== Os04g0555600 Os04g0555600 protein in Oryza sativa ==

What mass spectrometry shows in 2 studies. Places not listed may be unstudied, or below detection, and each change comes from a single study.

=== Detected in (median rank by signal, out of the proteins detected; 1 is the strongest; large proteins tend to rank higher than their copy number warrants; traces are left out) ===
- shoot  rank 2800 of 4300 (1 study)
- leaf  rank 3400 of 6200 (1 study)
- shoot (Oryza sativa with Rhizoctonia solani)  rank 2900 of 4300 (1 study)